XP_005669190.1 myb-binding protein 1A isoform X2, Sus scrofa

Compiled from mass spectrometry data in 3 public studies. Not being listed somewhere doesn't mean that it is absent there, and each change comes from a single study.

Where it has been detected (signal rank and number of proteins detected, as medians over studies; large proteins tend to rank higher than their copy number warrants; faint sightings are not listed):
muscle satellite cells | rank 400 of 2700 (1 study)
skeletal muscle (upper arm) | rank 630 of 1600 (1 study)
skeletal muscle (thigh) | rank 670 of 1700 (1 study)
skeletal muscle | rank 870 of 1800 (2 studies, 670 to 1100)
heart | rank 1200 of 1700 (1 study)